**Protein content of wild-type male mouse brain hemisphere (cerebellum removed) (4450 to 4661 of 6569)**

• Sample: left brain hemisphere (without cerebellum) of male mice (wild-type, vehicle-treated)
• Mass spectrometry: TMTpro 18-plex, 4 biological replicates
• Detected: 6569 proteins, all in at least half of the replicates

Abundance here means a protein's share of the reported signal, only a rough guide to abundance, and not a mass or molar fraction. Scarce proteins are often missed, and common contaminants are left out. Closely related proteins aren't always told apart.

rank	gene	accession	name	abundance (ppm)
4450	Tacc2	Q9JJG0	Transforming acidic coiled-coil-containing protein 2	25
4451	Sipa1l3	G3X9J0	Signal-induced proliferation-associated 1-like protein 3	25
4452	Syt6	Q9R0N8	Synaptotagmin-6	25
4453	Nsrp1	Q5NCR9	Nuclear speckle splicing regulatory protein 1	25
4454	Surf4	Q64310	Surfeit locus protein 4	25
4455	Cwc15	Q9JHS9	Spliceosome-associated protein CWC15 homolog	25
4456	Irf2bpl	Q8K3X4	Probable E3 ubiquitin-protein ligase IRF2BPL	25
4457	Kcnj4	P52189	Inward rectifier potassium channel 4	25
4458	Lpp	Q8BFW7	Lipoma-preferred partner homolog	25
4459	Ano10	Q8BH79	Anoctamin-10	25
4460	2410002F23Rik	Q3TE80	RIKEN cDNA 2410002F23 gene	25
4461	Pi4kb	Q8BKC8	Phosphatidylinositol 4-kinase beta	25
4462	Nlgn1	Q99K10	Neuroligin-1	25
4463	Kcnip1	Q9JJ57	A-type potassium channel modulatory protein KCNIP1	25
4464	Pbrm1	Q8BSQ9	Protein polybromo-1	25
4465	Lrrc4c	Q8C031	Leucine-rich repeat-containing protein 4C	25
4466	Dnah8	Q91XQ0	Dynein axonemal heavy chain 8	25
4467	Depdc5	P61460	GATOR1 complex protein DEPDC5	25
4468	Atg4b	Q8BGE6	Cysteine protease ATG4B	25
4469	Ppp1r16b	Q8VHQ3	Protein phosphatase 1 regulatory inhibitor subunit 16B	25
4470	Mtm1	Q9Z2C5	Myotubularin	25
4471	Bicd1	Q8BR07	Protein bicaudal D homolog 1	25
4472	Uck1	P52623	Uridine-cytidine kinase 1	25
4473	Ube2b	P63147	Ubiquitin-conjugating enzyme E2 B	25
4474	Nop16	Q9CPT5	Nucleolar protein 16	25
4475	Fdx1	P46656	Adrenodoxin, mitochondrial	25
4476	Ptrhd1	D3Z4S3	Putative peptidyl-tRNA hydrolase PTRHD1	25
4477	Cbln4	Q8BME9	Cerebellin-4	25
4478	Paf1	Q8K2T8	RNA polymerase II-associated factor 1 homolog	25
4479	Lrrn1	Q61809	Leucine-rich repeat neuronal protein 1	25
4480	Grsf1	Q8C5Q4	G-rich sequence factor 1	25
4481	Brpf1	B2RRD7	Peregrin	24
4482	Ccdc12	Q8R344	Coiled-coil domain-containing protein 12	24
4483	Atxn3	Q9CVD2	Ataxin-3	24
4484	Limk1	P53668	LIM domain kinase 1	24
4485	Arl2bp	Q9D385	ADP-ribosylation factor-like protein 2-binding protein	24
4486	Cds1	P98191	Phosphatidate cytidylyltransferase 1	24
4487	Pla2g6	P97819	85/88 kDa calcium-independent phospholipase A2	24
4488	Ythdc2	B2RR83	3'-5' RNA helicase YTHDC2	24
4489	Stambpl1	Q76N33	AMSH-like protease	24
4490	Tmem132e	Q6IEE6	Transmembrane protein 132E	24
4491	Gtf2f1	Q3THK3	General transcription factor IIF subunit 1	24
4492	Myadm	O35682	Myeloid-associated differentiation marker	24
4493	Slc7a10	P63115	Asc-type amino acid transporter 1	24
4494	Syvn1	Q9DBY1	E3 ubiquitin-protein ligase synoviolin	24
4495	Crppa	Q5RJG7	D-ribitol-5-phosphate cytidylyltransferase	24
4496	Bax	Q07813	Apoptosis regulator BAX	24
4497	Ctif	Q6PEE2	CBP80/20-dependent translation initiation factor	24
4498	Ptprt	Q99M80	Receptor-type tyrosine-protein phosphatase T	24
4499	Nt5c1a	A3KFX0	Cytosolic 5'-nucleotidase 1A	24
4500	Tbc1d10a	P58802	TBC1 domain family member 10A	24
4501	Daglb	Q91WC9	Diacylglycerol lipase-beta	24
4502	Ppil2	Q9D787	RING-type E3 ubiquitin-protein ligase PPIL2	24
4503	Tars2	Q3UQ84	Threonine--tRNA ligase, mitochondrial	24
4504	Nt5m	Q8VCE6	5'(3')-deoxyribonucleotidase, mitochondrial	24
4505	Dcaf5	Q80T85	DDB1- and CUL4-associated factor 5	24
4506	Anapc1	P53995	Anaphase-promoting complex subunit 1	24
4507	Emp2	O88662	Epithelial membrane protein 2	24
4508	Elp6	Q8BK75	Elongator complex protein 6	24
4509	Vps37c	Q8R105	Vacuolar protein sorting-associated protein 37C	24
4510	Znf365	Q8BG89	Protein ZNF365	24
4511	Bptf	A2A654	Bromodomain PHD finger transcription factor	24
4512	Golga1	Q9CW79	Golgin subfamily A member 1	24
4513	Ksr2	Q3UVC0	Kinase suppressor of Ras 2	24
4514	Rbbp6	P97868	E3 ubiquitin-protein ligase RBBP6	24
4515	Zpr1	Q62384	Zinc finger protein ZPR1	24
4516	B3gat3	P58158	Galactosylgalactosylxylosylprotein 3-beta-glucuronosyltransferase 3	24
4517	D3Ertd751e	Q8BGN2	UPF0462 protein C4orf33 homolog	24
4518	Tmem163	Q8C996	Transmembrane protein 163	24
4519	Tstd3	Q9D0B5	Thiosulfate sulfurtransferase/rhodanese-like domain-containing protein 3	24
4520	Rcan1	Q9JHG6	Calcipressin-1	24
4521	Tmcc1	Q69ZZ6	Transmembrane and coiled-coil domains protein 1	24
4522	Thoc2	B1AZI6	THO complex subunit 2	24
4523	Cnnm3	Q32NY4	Metal transporter CNNM3	24
4524	Rasa2	P58069	Ras GTPase-activating protein 2	24
4525	Brap	Q99MP8	BRCA1-associated protein	24
4526	Elapor2	Q3UZV7	Endosome/lysosome-associated apoptosis and autophagy regulator family member 2	24
4527	Eif5a2	Q8BGY2	Eukaryotic translation initiation factor 5A-2	24
4528	Yap1	P46938	Transcriptional coactivator YAP1	24
4529	Thoc1	Q8R3N6	THO complex subunit 1	24
4530	Sfr1	Q8BP27	Swi5-dependent recombination DNA repair protein 1 homolog	24
4531	Arl15	Q8BGR6	ADP-ribosylation factor-like protein 15	24
4532	Gale	Q8R059	UDP-glucose 4-epimerase	24
4533	Lrrtm3	Q8BZ81	Leucine-rich repeat transmembrane neuronal protein 3	24
4534	Kcnab1	P63143	Voltage-gated potassium channel subunit beta-1	24
4535	Pnpla6	Q3TRM4	Patatin-like phospholipase domain-containing protein 6	23
4536	Nrip3	Q9JJR9	Nuclear receptor-interacting protein 3	23
4537	Bsdc1	Q80Y55	BSD domain-containing protein 1	23
4538	Ag2	Q3UPL5	Uncharacterized protein C11orf96 homolog	23
4539	Bicd2	Q921C5	Protein bicaudal D homolog 2	23
4540	Cog6	Q8R3I3	Conserved oligomeric Golgi complex subunit 6	23
4541	Alg11	Q3TZM9	GDP-Man:Man(3)GlcNAc(2)-PP-Dol alpha-1,2-mannosyltransferase	23
4542	Guf1	Q8C3X4	Translation factor Guf1, mitochondrial	23
4543	Fn1	P11276	Fibronectin	23
4544	Dusp15	Q8R4V2	Dual specificity protein phosphatase 15	23
4545	Ano8	Q6PB70	Anoctamin-8	23
4546	Degs1	O09005	Sphingolipid delta(4)-desaturase DES1	23
4547	Chd3	B1AR17	Chromodomain helicase DNA binding protein 3	23
4548	Pptc7	Q6NVE9	Protein phosphatase PTC7 homolog	23
4549	Fam219a	Q9D772	Protein FAM219A	23
4550	Fxyd1	Q9Z239	Phospholemman	23
4551	Ankrd17	Q99NH0	Ankyrin repeat domain-containing protein 17	23
4552	Tk2	Q9R088	Thymidine kinase 2, mitochondrial	23
4553	Ccdc85c	E9Q6B2	Coiled-coil domain-containing protein 85C	23
4554	Alg9	Q8VDI9	Alpha-1,2-mannosyltransferase ALG9	23
4555	Cnr1	P47746	Cannabinoid receptor 1	23
4556	Tmem38a	Q3TMP8	Trimeric intracellular cation channel type A	23
4557	Shisa9	Q9CZN4	Protein shisa-9	23
4558	Tecpr2	Q3UH45	Tectonin beta-propeller repeat containing 2	23
4559	Hsd11b1	P50172	11-beta-hydroxysteroid dehydrogenase 1	23
4560	Bloc1s2	Q9CWG9	Biogenesis of lysosome-related organelles complex 1 subunit 2	23
4561	Wdr18	Q4VBE8	WD repeat-containing protein 18	23
4562	Nup37	Q9CWU9	Nucleoporin Nup37	23
4563	Poglut1	Q8BYB9	Protein O-glucosyltransferase 1	23
4564	Lamtor1	Q9CQ22	Ragulator complex protein LAMTOR1	23
4565	Sec24a	Q3U2P1	Protein transport protein Sec24A	23
4566	Bltp3a	B2KF50	Bridge-like lipid transfer protein family member 3A	23
4567	Crebbp	P45481	Histone lysine acetyltransferase CREBBP	23
4568	Dtnb	G3UXK0	Dystrobrevin	23
4569	Cldnd1	Q9CQX5	Claudin domain-containing protein 1	23
4570	Nrip1	Q8CBD1	Nuclear receptor-interacting protein 1	23
4571	Tmem222	Q8BVA2	Transmembrane protein 222	23
4572	Prkag1	O54950	5'-AMP-activated protein kinase subunit gamma-1	23
4573	Aass	Q99K67	Alpha-aminoadipic semialdehyde synthase, mitochondrial	23
4574	Nek1	P51954	Serine/threonine-protein kinase Nek1	23
4575	Tenm3	Q9WTS6	Teneurin-3	23
4576	Lyrm7	Q9DA03	Complex III assembly factor LYRM7	23
4577	Yy1	Q00899	Transcriptional repressor protein YY1	23
4578	Nubpl	Q9CWD8	Iron-sulfur cluster transfer protein NUBPL	23
4579	Hsbp1	Q9CQZ1	Heat shock factor-binding protein 1	23
4580	Spred1	Q924S8	Sprouty-related, EVH1 domain-containing protein 1	23
4581	Rcan2	Q9JHG2	Calcipressin-2	23
4582	Rpl37a	P61514	Large ribosomal subunit protein eL43	23
4583	Zfhx3	Q61329	Zinc finger homeobox protein 3	23
4584	Ikbkb/Chuk	O88351	Inhibitor of nuclear factor kappa-B kinase subunit beta	23
4585	Rab11fip1	Q9D620	Rab11 family-interacting protein 1	22
4586	Anapc2	Q8BZQ7	Anaphase-promoting complex subunit 2	22
4587	Cmc1	Q9CPZ8	COX assembly mitochondrial protein homolog	22
4588	Ago1/Ago3	Q8CJG1	Protein argonaute-1	22
4589	Cnot4	Q8BT14	CCR4-NOT transcription complex subunit 4	22
4590	Tesc	Q9JKL5	Calcineurin B homologous protein 3	22
4591	Uevld	Q3U1V6	Ubiquitin-conjugating enzyme E2 variant 3	22
4592	Hspa14	Q99M31	Heat shock 70 kDa protein 14	22
4593	Speg	Q62407	Striated muscle-specific serine/threonine-protein kinase	22
4594	mt-Nd2	P03893	NADH-ubiquinone oxidoreductase chain 2	22
4595	Ssu72	Q9CY97	RNA polymerase II subunit A C-terminal domain phosphatase SSU72	22
4596	Rem2	Q8VEL9	GTP-binding protein REM 2	22
4597	Etnk1	Q9D4V0	Ethanolamine kinase 1	22
4598	Znf330	Q922H9	Zinc finger protein 330	22
4599	Rela	Q04207	Transcription factor p65	22
4600	Ergic2	Q9CR89	Endoplasmic reticulum-Golgi intermediate compartment protein 2	22
4601	Pelp1	Q9DBD5	Proline-, glutamic acid- and leucine-rich protein 1	22
4602	Fam98c	E9PYD1	Family with sequence similarity 98, member C	22
4603	Gh1	P06880	Somatotropin	22
4604	Mipep	A6H611	Mitochondrial intermediate peptidase	22
4605	Wapl	Q65Z40	Wings apart-like protein homolog	22
4606	Arhgef18	Q6P9R4	Rho guanine nucleotide exchange factor 18	22
4607	Sec11c	Q9D8V7	Signal peptidase complex catalytic subunit SEC11C	22
4608	Bin2	D3Z6Q9	Bridging integrator 2	22
4609	Glmn	Q8BZM1	Glomulin	22
4610	Cntnap5a	Q0V8T9	Contactin-associated protein like 5-1	22
4611	Thumpd3	P97770	tRNA (guanine(6)-N(2))-methyltransferase THUMP3	22
4612	Fsip2	A2ARZ3	Fibrous sheath-interacting protein 2	22
4613	Mphosph8	Q3TYA6	M-phase phosphoprotein 8	22
4614	Gtf2a1	Q99PM3	Transcription initiation factor IIA subunit 1	22
4615	Dcaf6	Q9DC22	DDB1- and CUL4-associated factor 6	22
4616	Cdip1	Q9DB75	Cell death-inducing p53-target protein 1	22
4617	Jak1	P52332	Tyrosine-protein kinase JAK1	22
4618	Nrp1	P97333	Neuropilin-1	22
4619	Ss18l1	Q8BW22	Calcium-responsive transactivator	22
4620	Ankib1	Q6ZPS6	Ankyrin repeat and IBR domain-containing protein 1	22
4621	Qrich1	Q3UA37	Transcriptional regulator QRICH1	22
4622	Ankrd13a	Q80UP5	Ankyrin repeat domain-containing protein 13A	22
4623	Mob1a/Mob1b	Q921Y0	MOB kinase activator 1A	22
4624	Cda	P56389	Cytidine deaminase	22
4625	Lbr	Q3U9G9	Delta(14)-sterol reductase LBR	22
4626	Akap6	E9Q9K8	A-kinase anchor protein 6	22
4627	Rbm33	Q9CXK9	RNA-binding protein 33	22
4628	Tcf20	Q9EPQ8	Transcription factor 20	22
4629	Creld2	Q9CYA0	Protein disulfide isomerase Creld2	22
4630	Enpep	P16406	Glutamyl aminopeptidase	22
4631	Letmd1	Q924L1	LETM1 domain-containing protein 1	22
4632	Ilvbl	Q8BU33	2-hydroxyacyl-CoA lyase 2	22
4633	Polr2e	Q80UW8	DNA-directed RNA polymerases I, II, and III subunit RPABC1	22
4634	Plekho2	Q8K124	Pleckstrin homology domain-containing family O member 2	22
4635	Vamp3	P63024	Vesicle-associated membrane protein 3	22
4636	Bcl11b	Q99PV8	B-cell lymphoma/leukemia 11B	22
4637	Kdm2a	P59997	Lysine-specific demethylase 2A	22
4638	Mrpl22	Q8BU88	Large ribosomal subunit protein uL22m	21
4639	R3hdm1	E9Q9Q2	R3H domain containing 1	21
4640	Q9D7E4	Q9D7E4	UPF0449 protein C19orf25 homolog	21
4641	Armcx2	Q6A058	Armadillo repeat-containing X-linked protein 2	21
4642	Nkiras1	Q8CEC5	NF-kappa-B inhibitor-interacting Ras-like protein 1	21
4643	Anks1a	P59672	Ankyrin repeat and SAM domain-containing protein 1A	21
4644	Dock5	B2RY04	Dedicator of cytokinesis protein 5	21
4645	Bola1	Q9D8S9	BolA-like protein 1	21
4646	Slc7a2	P18581	Cationic amino acid transporter 2	21
4647	Arhgap25	Q8BYW1	Rho GTPase-activating protein 25	21
4648	Sco2	Q8VCL2	Protein SCO2 homolog, mitochondrial	21
4649	Zcchc17	Q9ESX4	Zinc finger CCHC domain-containing protein 17	21
4650	Cntn3	Q07409	Contactin-3	21
4651	Mrpl2	Q9D773	Large ribosomal subunit protein uL2m	21
4652	Eno3	P21550	Beta-enolase	21
4653	Slc38a2	Q8CFE6	Sodium-coupled neutral amino acid symporter 2	21
4654	Myl9	Q9CQ19	Myosin regulatory light polypeptide 9	21
4655	S100a9	P31725	Protein S100-A9	21
4656	Gabra5	Q8BHJ7	Gamma-aminobutyric acid receptor subunit alpha-5	21
4657	Rnf141	Q99MB7	RING finger protein 141	21
4658	Kank2	Q8BX02	KN motif and ankyrin repeat domain-containing protein 2	21
4659	Lmf2	Q8C3X8	Lipase maturation factor 2	21
4660	Iglon5	Q8HW98	IgLON family member 5	21
4661	Ephb1	Q8CBF3	Ephrin type-B receptor 1	21